# Hspa13, Heat shock 70 kDa protein 13, Rattus norvegicus [O35162]

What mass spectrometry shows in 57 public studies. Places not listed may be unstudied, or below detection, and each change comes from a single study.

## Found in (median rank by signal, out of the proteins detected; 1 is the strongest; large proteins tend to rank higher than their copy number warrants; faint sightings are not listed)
- neurointermediate lobe of pituitary | #940 of 7400 (2 studies, 740 to 1100)
- R28 cells | #830 of 4200 (1 study)
- INS-1E cells | #1000 of 6300 (2 studies, 850 to 1200)
- cortical neurons | #1200 of 4700 (1 study)
- primitive heart tube | #1600 of 7100 (1 study)
- lateral septum | #1200 of 3800 (1 study)
- INS-1 832/13 cells | #1100 of 3200 (1 study)
- PC12 cells | #1000 of 2700 (2 studies, 700 to 1300)
- heart ventricle | #920 of 2100 (1 study)
- submandibular gland | #1400 of 4700 (1 study)
- spinal cord | #1600 of 5500 (4 studies, 1500 to 1800)
- heart primordium | #1900 of 7200 (1 study)
- INS-1 cells | #1700 of 5000 (1 study)
- spermatocytes | #1600 of 4300 (1 study)
- frontal cortex | #2000 of 6700 (1 study)
- Sertoli cells | #1700 of 4400 (1 study)
- oligodendrocyte precursor cells | #1500 of 3400 (1 study)
- bone marrow mesenchymal stromal cells | #2300 of 7300 (1 study)
- liver | #1600 of 3500 (10 studies, middle half 1300 to 2200)
- NR8383 cells | #2100 of 6000 (1 study)
- RCS cells | #1700 of 3400 (1 study)
- cultured neuronal cells | #2300 of 6300 (1 study)
- hippocampus | #2300 of 5600 (5 studies, 1800 to 3300)
- atrial cardiomyocytes | #2000 of 4400 (1 study)
- medial amygdala | #2100 of 4500 (1 study)
- testis | #1700 of 3000 (2 studies, 1500 to 1900)
- lung | #2500 of 6400 (2 studies, 1800 to 3200)
- cerebellar white matter | #2300 of 4900 (1 study)
- astrocytes | #2000 of 3700 (1 study)
- spermatids | #2200 of 4200 (1 study)
- glomerulus | #2700 of 6200 (1 study)
- left atrium | #2600 of 5600 (1 study)
- brain | #1900 of 3000 (6 studies, 1400 to 3400)
- cerebellum molecular layer | #2500 of 5100 (1 study)
- right atrium | #2800 of 5700 (1 study)
- prostate | #2400 of 3900 (1 study)
- kidney tubules | #3000 of 5900 (1 study)
- kidney | #3400 of 7300 (3 studies, 1900 to 4300)
- heart | #3200 of 6700 (1 study)
- cardiomyocytes | #2800 of 4800 (2 studies, 2600 to 3000)
- left ventricle | #3100 of 5400 (1 study)
- right ventricle | #3100 of 5300 (1 study)
- trigeminal ganglion | #3000 of 4800 (1 study)

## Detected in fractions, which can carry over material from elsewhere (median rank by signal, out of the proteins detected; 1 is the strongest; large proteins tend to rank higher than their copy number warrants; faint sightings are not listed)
- INS-1E cells, membranes | #470 of 9300 (1 study)
- cultured neuronal cells, culture medium | #360 of 2900 (1 study)
- INS-1E cells, nucleus | #850 of 9300 (1 study)
- PC12 cells, culture medium | #550 of 1900 (1 study)
- L6 myoblasts, membranes | #1300 of 6200 (1 study)
- liver, microsomes | #1200 of 5400 (1 study)
- frontal cortex, synaptosomes | #1400 of 6700 (1 study)

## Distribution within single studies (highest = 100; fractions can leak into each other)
- fractions of INS-1E cells: membranes 100, nucleus 80, whole 51, cytoplasm 1

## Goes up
- pregnancy (day 18 of gestation) vs non-pregnant [liver of adult female Wistar rats]: 1.6-fold (n=7)

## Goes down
- 3 days of differentiation vs undifferentiated myoblasts [membrane-enriched fraction of rat L6 myoblast cell line differentiated into myotubes]: 1.4-fold (n=3)
- ATG5 knockout vs wild type [rat PC12 cells (total cell lysate)]: 2.8-fold (n=3)
- Torin1 vs untreated, wild type [rat RCS chondrosarcoma cells]: 1.5-fold (n=4)

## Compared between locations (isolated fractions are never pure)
- cytoplasm vs total lysate [Rattus norvegicus INS-1E cells]: 47-fold lower (n=3)
- membrane fraction vs total lysate [Rattus norvegicus INS-1E cells]: 1.6-fold higher (n=3)
- kidney vs liver [Rattus norvegicus]: 2.4-fold lower (n=3)
- skeletal muscle vs liver, both fresh frozen [Rattus norvegicus]: 3.4-fold higher (n=4)